== NG-Monomethylarginine ==

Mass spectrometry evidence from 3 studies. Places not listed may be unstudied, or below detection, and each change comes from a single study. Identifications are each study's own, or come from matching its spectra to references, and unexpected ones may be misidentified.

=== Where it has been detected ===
- left ventricle (Homo sapiens) | 2 studies
- right ventricle (Homo sapiens) | 1 study

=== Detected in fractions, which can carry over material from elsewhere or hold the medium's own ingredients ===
- cultured cells, culture medium (Eggerthella lenta) | 1 study

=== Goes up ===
- ischemic cardiomyopathy vs donor, males [left ventricular myocardium of human hearts]: 1.6× (n=7)